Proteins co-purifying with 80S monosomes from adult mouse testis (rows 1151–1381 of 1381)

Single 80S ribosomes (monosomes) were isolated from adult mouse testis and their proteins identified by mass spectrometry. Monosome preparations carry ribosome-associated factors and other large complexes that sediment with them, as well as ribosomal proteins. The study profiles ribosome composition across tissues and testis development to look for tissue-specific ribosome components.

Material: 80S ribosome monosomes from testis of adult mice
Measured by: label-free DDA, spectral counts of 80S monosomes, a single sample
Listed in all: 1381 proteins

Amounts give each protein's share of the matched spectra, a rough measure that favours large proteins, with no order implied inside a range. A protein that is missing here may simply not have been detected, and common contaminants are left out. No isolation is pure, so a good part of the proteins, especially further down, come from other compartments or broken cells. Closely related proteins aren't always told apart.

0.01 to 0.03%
Aamdc
Acadm
Acadvl
Acat2
Actn4
Adam5
Add1
Adissp
Adk
Adsl
Adss2
Agpat4
Ahcyl1
Aimp2
Akr1c13
Aldh6a1
Ap2a2
Api5
Apoa4
Arl6ip1
Armc8
Arsa
Atp5pb
Atp5pd
Atp6v1c1
Bag1
Bcas2
Bpgm
Bspry
Btbd1
Btf3
Bzw1
Calu
Capza1
Cast
Cat
Catsperg2
Cav1
Cavin3
Ccdc47
Cd36
Ces1c
Cfl2
Cgn
Cirbp
Clic4
Clptm1
Clptm1l
Clta
Cmpk1
Cops3
Cops7a
Coro1b
Coro1c
Cp
Crabp1
Crisp2
Csl
Csnk1a1
Csnk2b
Cst12
Cst8
Cstb
Dbnl
Dhrs7
Dkkl1
Dnajb3
Dnm1
Dpm1
Dtymk
Dynlt1
Efhd2
Eif1a
Emc1
Ergic3
Fads1
Fads2
Fahd2a
Fam170a
Fdx1
Frmpd4
Gamt
Gca
Gdpd1
Gmfb
Gng5
Gns
Gorasp2
Gpx1
Grhpr
Gsta3
Gstm6
H2ac4
Hdhd2
Hsd3b6
Ift140
Igf2r
Il4i1
Itgav
Izumo1
Jam3
Kif2a
Lbr
Lrrc23
Lsm4
Ltn1
Luc7l3
Lypd11
Lypla1
Magea13
Mat2a
mCG_1035416
Mcrip1
Mea1
Memo1
Mesd
Metap2
Mfge8
Mgst1
Mif
Mrpl12
Msto1
Mtco2
Mtdh
Mycbp
Naglu
Nap1l1
Ncln
Ndufa10
Ndufa2
Ndufa4
Ndufaf2
Ndufs6
Neurl4
Nfxl1
Nop53
Nudt3
Pabpc4
Pafah1b2
Paip1
Pcyox1
Pfn2
Phpt1
Plaa
Plbd2
Pon3
Prss50
Prss59
Psme3
Pspc1
Ptpn1
Pttg1ip
Q3UWH9 Peptidyl-prolyl cis-trans isomerase
QNG1
Rab21
Rab31
Rala
Ralb
Rangap1
Rbm4b
Rbm8a
Rer1
Rhox8
Rnf114
Rnps1
Rpl10
Rpl39
Rras2
Rrbp1
Sarnp
Sbds
Sdf2l1
Sec23a
Sec31a
Septin10
Septin9
Serpina1a
Serpina1e
Sf3b6
Skic8
Slc27a1
Slc7a5
Slc7a8
Snrnp70
Snx5
Son
Spink2
Sppl2c
Spr
Sri
Srrm1
Srsf11
Srsf2
Strn3
Stx17
Stx7
Sub1
Surf4
Syce1
Tars1
Tbc1d15
Tex30
Thumpd1
Tmed2
Tmed4
Tmed7
Tmod3
Tmprss12
Tnpo1
Tor1aip1
Tpd52l2
Tpm1
Tra2a
Trappc4
Tsga8
Tuba1c
Tufm
Tusc3
Txndc12
U2af1
U2af2
Uba3
Ube2g2
Ube2v1
Ubqln2
Ugt1a6b
Uso1
Usp9x
Vma22
Wars1
Yars1